== Equus caballus ENG (Endoglin) ==

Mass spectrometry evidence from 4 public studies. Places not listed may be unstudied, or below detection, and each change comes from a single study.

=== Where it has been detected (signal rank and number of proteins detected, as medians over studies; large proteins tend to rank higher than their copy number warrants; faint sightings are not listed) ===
- dental pulp	no. 260 of 880 (1 study)
- myofibroblasts	no. 760 of 3200 (1 study)
- right atrium	no. 2900 of 4800 (1 study)
- right ventricle	no. 2900 of 4600 (1 study)
- superficial digital flexor tendon	no. 3200 of 4600 (1 study)